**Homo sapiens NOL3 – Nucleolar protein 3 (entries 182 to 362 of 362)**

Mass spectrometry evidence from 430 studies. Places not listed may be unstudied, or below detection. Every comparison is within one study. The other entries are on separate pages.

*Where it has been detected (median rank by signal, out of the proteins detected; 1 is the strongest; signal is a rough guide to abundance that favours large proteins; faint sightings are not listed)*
  HK-2 cells (Homo sapiens with Severe acute respiratory syndrome coronavirus 2) [rank 2800 of 4300 (1 study)]
  cultured cancer cells [rank 3900 of 8300 (1 study)]
  pancreatic stellate cells [rank 2800 of 4200 (1 study)]
  BT-20 cells [rank 3300 of 6000 (2 studies, 1400 to 5200)]
  SK-MEL-2 cells [rank 3500 of 6600 (1 study)]
  Caco-2 cells (Homo sapiens with Severe acute respiratory syndrome coronavirus 2) [rank 3100 of 5100 (2 studies, 2800 to 3400)]
  MDA-MB-468 cells [rank 3400 of 6200 (4 studies, 2200 to 3600)]
  JHOC-5 cells [rank 3600 of 6900 (2 studies, 2400 to 4800)]
  endometrium [rank 2700 of 4000 (1 study)]
  temporal artery [rank 2900 of 4200 (1 study)]
  oral squamous cell carcinoma [rank 3000 of 4600 (1 study)]
  A549 cells (Homo sapiens with Human adenovirus C serotype 5) [rank 3300 of 5600 (1 study)]
  A375 cells [rank 3500 of 6100 (6 studies, 2800 to 4000)]
  glioblastoma cells [rank 3700 of 6800 (4 studies, 1000 to 5200)]
  breast tumor [rank 3300 of 5400 (2 studies, 2300 to 4300)]
  LNCaP cells [rank 4000 of 7600 (2 studies, 3400 to 4500)]
  SH-SY5Y cells [rank 4000 of 7500 (7 studies, 2600 to 6400)]
  enteroids [rank 3600 of 6300 (1 study)]
  OVCAR-8 cells [rank 3600 of 6000 (1 study)]
  cancer cell lines [rank 3700 of 6600 (1 study)]
  lung [rank 3900 of 7300 (4 studies, 2200 to 4500)]
  brain [rank 3300 of 5100 (1 study)]
  LPS141 cells [rank 3800 of 6600 (1 study)]
  EA.hy926 cells [rank 4100 of 7900 (2 studies, 3000 to 5200)]
  A549 cells (Homo sapiens with Severe acute respiratory syndrome coronavirus 2) [rank 3600 of 6000 (2 studies, 2600 to 4600)]
  lymphoma cell lines [rank 4500 of 9100 (1 study)]
  liver [rank 3500 of 5700 (6 studies, 2300 to 5400)]
  A549 cells (Homo sapiens with Influenza A virus) [rank 4000 of 7300 (2 studies, 2400 to 5600)]
  GSC456 glioblastoma stem cells [rank 4000 of 7000 (1 study)]
  cervical squamous cell carcinoma cells [rank 3800 of 6300 (1 study)]
  HEK293T cells [rank 4000 of 7100 (2 studies, 2900 to 5200)]
  colon organoids [rank 4100 of 7500 (1 study)]
  U937 cells [rank 3400 of 5100 (2 studies, 2400 to 4500)]
  CA1 region of hippocampus [rank 3500 of 5300 (1 study)]
  1321N1 cells [rank 5100 of 11000 (1 study)]
  HT-1080 cells [rank 4100 of 6900 (2 studies, 2800 to 5300)]
  A431 cells [rank 3800 of 6200 (2 studies, 2200 to 5400)]
  PSN1 cells [rank 4600 of 8900 (1 study)]
  choroid plexus organoids [rank 3900 of 6300 (1 study)]
  head and neck squamous cell carcinoma tumor [rank 4800 of 9200 (1 study)]
  exocrine pancreas [rank 3800 of 5800 (2 studies, 3200 to 4300)]
  skin fibroblasts [rank 4100 of 6800 (2 studies, 2200 to 6000)]
  HCCLM3 cells [rank 3800 of 5800 (1 study)]
  Caco-2 cells [rank 3600 of 5200 (1 study)]
  tumor pericytes [rank 3800 of 5600 (1 study)]
  NCI-H929 cells [rank 4700 of 8500 (1 study)]
  SW620 cells [rank 3800 of 5700 (2 studies, 2200 to 5500)]
  foreskin fibroblasts [rank 4300 of 7200 (1 study)]
  kidney cortex [rank 4000 of 6200 (1 study)]
  transplanted colon organoids [rank 4200 of 6700 (1 study)]
  BT-549 cells [rank 4500 of 7500 (1 study)]
  ovarian tumor [rank 4500 of 7700 (2 studies, 4100 to 5000)]
  iPSC-derived cardiomyocytes [rank 4200 of 6500 (1 study)]
  colon [rank 4000 of 5800 (2 studies, 3200 to 4700)]
  colorectal cancer organoids [rank 4100 of 6200 (1 study)]
  hTERT RPE-1 cells [rank 4600 of 7800 (2 studies, 4400 to 4800)]
  jejunal enterocytes [rank 4100 of 6200 (1 study)]
  colorectal tumor [rank 5300 of 10000 (1 study)]
  Huh7 cells [rank 4900 of 8500 (4 studies, 3000 to 7100)]
  COR-L24 cells [rank 5000 of 8500 (1 study)]
  TT cells [rank 4900 of 8100 (1 study)]
  HMC3 cells [rank 4900 of 8100 (2 studies, 4500 to 5400)]
  cultured breast cell line [rank 4600 of 6900 (1 study)]
  JJN-3 cells [rank 5100 of 8400 (1 study)]
  retinal pigment epithelium [rank 4700 of 7100 (1 study)]
  aortic endothelial cells [rank 5100 of 8600 (1 study)]
  A549-hACE2 cells (Homo sapiens with Severe acute respiratory syndrome coronavirus 2) [rank 4500 of 6700 (1 study)]
  GAMG cells [rank 4600 of 7000 (2 studies, 4600 to 4700)]
  A549-hACE2 cells [rank 4600 of 6700 (1 study)]
  SW1463 cells [rank 5200 of 8600 (1 study)]
  OV231 cells [rank 4700 of 7200 (1 study)]
  liver endothelial cells [rank 5200 of 8400 (1 study)]
  gastric cancer cell lines [rank 4900 of 7500 (1 study)]
  blood outgrowth endothelial cells [rank 5200 of 8300 (1 study)]
  HepG2 cells [rank 5000 of 7300 (3 studies, 2400 to 6100)]
  HFFF-TERT fibroblasts (Homo sapiens with Human betaherpesvirus 5) [rank 5200 of 7800 (1 study)]
  LM2 cells [rank 5000 of 7100 (1 study)]
  mesenchymal stem cells [rank 5200 of 7500 (1 study)]
  Merkel cell carcinoma xenograft tumor (Homo sapiens with Mus musculus) [rank 6200 of 11000 (1 study)]
  iPSC-derived astrocytes (Homo sapiens with JC polyomavirus) [rank 5200 of 7600 (1 study)]
  iPSC-derived dopaminergic neurons [rank 5600 of 8800 (1 study)]
  prefrontal cortex [rank 5600 of 8500 (1 study)]
  NCI-H1975 cells [rank 5400 of 7900 (1 study)]
  HUVEC [rank 5600 of 8500 (3 studies, 4200 to 6400)]
  endothelial colony forming cells [rank 5600 of 8300 (1 study)]
  SU.86.86 cells [rank 5400 of 7900 (1 study)]
  lung endothelial cells [rank 5800 of 8500 (1 study)]
  kidney endothelial cells [rank 5800 of 8500 (1 study)]
  kidney tubular epithelial cells [rank 6000 of 9200 (1 study)]
  ARPE-19 cells [rank 5800 of 8300 (1 study)]
  HEK293 cells [rank 6400 of 10000 (2 studies, 6200 to 6700)]
  iPSC-derived macrophages [rank 6400 of 9100 (1 study)]

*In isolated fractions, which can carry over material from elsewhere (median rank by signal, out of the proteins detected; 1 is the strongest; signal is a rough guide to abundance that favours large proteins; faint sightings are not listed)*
  T-47D cells, extracellular vesicles [rank 120 of 690 (1 study)]
  seminal plasma, extracellular vesicles [rank 340 of 2200 (1 study)]
  hippocampus, lysis buffer extract [rank 980 of 4300 (1 study)]
  MDA-MB-231 cells, cytosol [rank 990 of 4200 (1 study)]
  neuroblastoma xenograft, plasma membrane [rank 1200 of 4400 (1 study)]
  retina, lysis buffer extract [rank 1200 of 4400 (1 study)]
  engineered vascular tissue, soluble extract [rank 1900 of 8100 (1 study)]

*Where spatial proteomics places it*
  cytosol [HEK293 cells, SGBS preadipocytes, CFBE41o- cells, A549 cells]

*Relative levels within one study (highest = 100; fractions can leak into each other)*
  autonomic ganglia cancer cell lines 100, kidney cancer cell lines 59, prostate cancer cell lines 51, lung cancer cell lines 37, down to haematopoietic and lymphoid cancer cell lines 12
  T47D cells 100, HCC1419 cells 92, BT-20 cells 88, MCF7 cells 85, down to CAL-51 cells 49
  SK-MEL-3 cells 100, RPMI-7951 cells 56, A375 cells 48, SK-MEL-1 cells 41, down to SH-4 cells 3
  697 cells 100, RCH-ACV cells 62, NALM-6 cells 57, NALL-1 cells 54, down to PF-382 cells 14
  SK-N-AS cells 100, CAL-33 cells 67, HEK293T cells 10, Jurkat cells 10
  white adipose tissue 100, adipocytes 86, stromal vascular fraction 8
  SNU-387 cells 100, HuH-1 cells 54, PH5CH hepatocytes 36, HLE cells 12, down to PLC/PRF/5 cells 3
  NCI-H2030 cells 100, MCF7 cells 45, NCI-H1975 cells 15, SK-MEL-147 cells 10, down to BLM cells 4
  Panc 10.05 cells 100, AsPC-1 cells 73, PANC-1 cells 34, MIA PaCa-2 cells 22, down to HPAC cells 10
  SNU-387 cells 100, PH5CM-LTb1 cells 68, HuH-1 cells 54, PH5CH cells 36, down to PLC/PRF/5 cells 3
  NCI-H1437 cells culture medium 100, NCI-H23 cells culture medium 50, NCI-H1975 cells culture medium 47
  CaOV3 cells 100, ES-2 cells 92, NIH:OVCAR-3 cells 88, KURAMOCHI cells 86, down to SK-OV-3 cells 46

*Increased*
  human A375 melanoma cells | gemcitabine (20 nM, 24 h) vs untreated | 3x (n=3)
  human A375 melanoma cells | vemurafenib (24 h) vs untreated | 1.7x (n=3)
  human A549 lung adenocarcinoma cells | dexamethasone (1 µM, 48 h) vs untreated | 1.9x (n=4)
  human A673 Ewing sarcoma cells with doxycycline-inducible EWSR1-FLI1 shRNA | doxycycline-induced EWSR1-FLI1 knockdown vs untreated | 3.2x (n=3)
  human EW-22 Ewing sarcoma cells with doxycycline-inducible EWSR1-FLI1 shRNA | doxycycline-induced EWSR1-FLI1 knockdown vs untreated | 3.4x (n=3)
  human HCC827 lung adenocarcinoma cells | gefitinib-resistant HCC827/GR vs parental HCC827 | 3x (n=3)
  human HCT116 cells with auxin-inducible degron-tagged UPF1 | auxin-induced UPF1 depletion (24 h) vs DMSO | 1.7x (n=4)
  human HEK293 wild-type cells | hypoxia (1% O2, 1 week) vs normoxia (21% O2) | 1.7x (n=3)
  human HT-1080 fibrosarcoma cells | miR-940 overexpression vs control pre-miR transfection | 1.9x (n=4)
  human HT29 colorectal cancer cells | PHD2 and GSTP1 double knockout vs control | 1.6x (n=3)
  proliferative early-passage human IMR90 lung fibroblasts | Inflachromene (5 days) vs untreated | 1.6x (n=3)
  human hiPSC-derived Ngn2-induced neurons vs human hiPSCs | Ngn2-induced neurons (18 days) vs hiPSCs | 5.9x (n=2)
  human iPSC-derived cardiomyocytes | day 60 vs day 5 of maturation, wild type | quantified only in WT day 60 flat (n=3)
  human Ff-I01 iPSCs differentiated into hepatocyte-like cells in 2D culture | day 4 of differentiation vs day 0 iPSCs | 3.9x (n=2)
  human Ff-I01 iPSCs differentiated into hepatocyte-like cells in 2D culture | day 7 of differentiation vs day 0 iPSCs | 3.3x (n=3)
  human Ff-I01 iPSCs differentiated into hepatocyte-like cells in 2D culture | day 9 of differentiation vs day 0 iPSCs | 3.8x (n=3)
  human Ff-I01 iPSCs differentiated into hepatocyte-like cells in 2D culture | day 11 of differentiation vs day 0 iPSCs | 2.8x (n=3); this study has 2 more such comparisons
  human K029A melanoma cells | pitavastatin (24 h) vs DMSO, in BRAF-inhibitor resistant cells | 2.1x (n=3)
  human K029A melanoma cells | chronic BRAF-inhibitor resistant vs parental, both DMSO-treated | 1.4x (n=3)
  human KGN granulosa tumor cells | 50 µM forskolin (24 h) vs ethanol solvent control | 1.5x (n=3)
  immortalized human KM155C25 skeletal muscle satellite cells | differentiation day 4 (96 h) vs proliferating myoblasts (day -1) | 1.6x (n=3)
  human LUHMES cells differentiated towards neurons in culture | day 15 of differentiation vs day 0, wild type | 4.5x (n=3)
  human MCF10A cells | TGF-β1 (10 days) vs untreated | 1.5x (n=2)
  human MCF-7 breast cancer cells FACS-sorted from 3D spheroids | co-culture with neural progenitor cells vs spheroids alone | 3.2x (n=4)
  human MCF7 breast cancer cells | tamoxifen-resistant (TAMR) vs parental, both serum-starved and unstimulated | 1.6x (n=3)
  human MCF7 breast cancer cells | tamoxifen-resistant (TAMR) cells with 4-hydroxytamoxifen vs parental cells in normal medium | 1.7x (n=3)
  human MDA-MB-231 triple-negative breast cancer cells | cisplatin-resistant vs cisplatin-sensitive | 2.6x (n=3)
  human MDA-MB-231 triple-negative breast cancer cells | cisplatin-resistant vs cisplatin-sensitive | 3.1x (n=3)
  human MDA-MB-231 breast cancer cells | palbociclib (7 days) vs DMSO, serum-free medium for the last 24 h | 1.3x (n=3)
  serum-free culture medium of human MDA-MB-231 breast cancer cells | palbociclib (7 days) vs DMSO | 1.4x (n=3)
  primary human myotubes differentiated in culture from skeletal muscle myoblasts in serum-free medium | IGF1 supplementation vs none, day 5 of differentiation | 1.7x (n=4)
  primary human myotubes differentiated in culture from skeletal muscle myoblasts in serum-free medium | IGF1 supplementation vs none, day 8 of differentiation | 1.6x (n=4)
  primary human myotubes differentiated in culture from skeletal muscle myoblasts in serum-free medium | day 10 vs day 1 of differentiation, without IGF1 | 1.8x (n=4)
  primary human myotubes differentiated in culture from skeletal muscle myoblasts in serum-free medium | day 10 vs day 1 of differentiation, with IGF1 | 2.3x (n=4)
  hSYN1::dTomato-positive cells FACS-sorted from telencephalic organoids grown from human H9 dual reporter stem cells | day 120 vs day 40 in hSYN1::dTomato+ neurons | 1.5x (n=3)
  human OMM2.5 uveal melanoma cells expressing Cas9 with a doxycycline-inducible CDS2 sgRNA | doxycycline-induced CDS2 knockout vs DMSO vehicle | 1.4x (n=3)
  human PaTu-8902 pancreatic cancer cells | 500 nM brequinar (7 days) vs DMSO | 1.5x (n=3)
  human PaTu-8902 pancreatic cancer cells | 5 uM brequinar (7 days) vs DMSO | 4.9x (n=3)
  human ReNcell neural stem cells differentiated into neurons | day 8 vs day 0 of neuronal induction, 2D culture | 1.5x (n=2)
  human ReNcell neural stem cells differentiated into neurons | day 18 vs day 0 of neuronal induction, 2D culture | 1.9x (n=2)
  human SH-SY5Y neuroblastoma cells | FT671 vs DMSO, undifferentiated | 3.3x (n=3)
  human SH-SY5Y neuroblastoma cells | retinoic acid then retinoic acid plus TPA in 3% FBS for 6 days vs undifferentiated | 1.7x (n=3)
  human SK-HEP-1 hepatocellular carcinoma cells | 3D culture vs 2D culture | 2.2x (n=4)
  formalin-fixed paraffin-embedded soft tissue sarcoma tumours from patients | leiomyosarcoma vs undifferentiated pleomorphic sarcoma | 1.6x (n=10)
  human TC-32 Ewing sarcoma cells with doxycycline-inducible EWSR1-FLI1 shRNA | doxycycline-induced EWSR1-FLI1 knockdown vs untreated | 1.7x (n=3)

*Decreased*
  human A375 melanoma cells | CR-1-31-B (10 nM, 36 h) vs DMSO | 1.6x (n=4)
  human HEK293T cells | MG132 vs DMSO in complete medium | 1.5x (n=4)
  day-12 induced neurons derived from human H9 embryonic stem cells | ATG12 knockout vs wild type | 2.2x (n=3)
  human induced pluripotent stem cells 201B7 vs human dermal fibroblasts HDF1388 in culture | iPSC 201B7 vs parental dermal fibroblasts | quantified only in Fibroblasts (n=3)
  infrarenal abdominal aorta tissue from human adults | aneurysm tissue without thrombus vs control aorta | 4.1x (n=5)
  small extracellular vesicles from the supernatant of human iPSC-derived astrocytes | JC polyomavirus infection (day 21) vs mock infection | 1.9x (n=4)
  human ReNcell neural stem cells differentiated into neurons | day 8 vs day 0 of neuronal induction, 3D culture | 1.4x (n=2)
  human ReNcell neural stem cells differentiated into neurons | day 18 vs day 0 of neuronal induction, 3D culture | 1.3x (n=2)
  human induced pluripotent stem cell-derived retinal pigment epithelium monolayers | 48 h after enzymatic dissociation vs undissociated monolayer | 1.5x (n=3)
  human RPE1 cells arrested in G1 with palbociclib | enlarged cells vs contact-inhibited cells, both in palbociclib for 6 days | 1.3x (n=3)
  in vitro differentiated human SGBS adipocytes | 10 µM TBBPA vs DMSO (8 days) | 1.8x (n=4)
  human SKOV3-IP1 ovarian cancer cells | 500 nM decitabine vs untreated | quantified only in control (n=3)
  human UM-Chor1 chordoma cells expressing Cas9 | TBXT-inhibiting DARPin D4 vs control DARPin E3_5, both with non-targeting sgRNA | 1.6x (n=3)
  human WERI-RB1 retinoblastoma cells | etoposide-resistant WERI-ETOR vs parental WERI-RB1 | 2x (n=5)

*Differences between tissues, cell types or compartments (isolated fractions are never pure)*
  Homo sapiens | primary adipocytes vs stromal vascular fraction | 10x higher (n=7)
  Homo sapiens | immortalized HCMEC/D3 cells vs primary HBMVEC | 3.5x higher (n=3)
  Homo sapiens | HLE cells vs PH5CH hepatocytes | 3x lower (n=3)
  Homo sapiens | KURAMOCHI vs OVSAHO cells | quantified only in KURAMOCHI (n=6)
  Homo sapiens | hSYN1::dTomato+ neurons vs SOX2::EGFP+ progenitors at day 120 | 1.5x lower (n=3)
  Homo sapiens | islets vs exocrine tissue, non-pregnant | 3.6x higher (n=6)
  Homo sapiens | whole adipose tissue vs stromal vascular fraction | 12x higher (n=7)

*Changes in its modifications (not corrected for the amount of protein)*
  S104 phosphorylation (O60936): differentiated human SGBS adipocytes at day 12 | 2 µM rosiglitazone vs solvent control | quantified only in rosiglitazone (n=4)
  T149 phosphorylation (O60936): human OVCAR5 ovarian cancer cells | cisplatin for 24 h vs untreated, V5-CT45 cells | quantified only in CT45 cisplatin 24h (n=4)
  T149 phosphorylation (O60936): human RPE1 epithelial cells | DYRK1B-SFB overexpression (doxycycline, 36 h) vs DYRK1B control line | 1.3x lower (n=2)